flgH – Flagellar L-ring protein in Burkholderia cenocepacia

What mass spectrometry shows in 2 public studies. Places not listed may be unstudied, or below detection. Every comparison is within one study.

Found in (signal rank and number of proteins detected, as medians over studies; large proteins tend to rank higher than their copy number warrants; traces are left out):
  cultured cells  no. 1200 of 2100 (2 studies, 260 to 2100)

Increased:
  Burkholderia cenocepacia K56-2 cells | fliF deletion vs wild type | 1.5× (n=4)

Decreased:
  Burkholderia cenocepacia K56-2 cells | pglL deletion vs wild type | 2.7× (n=4)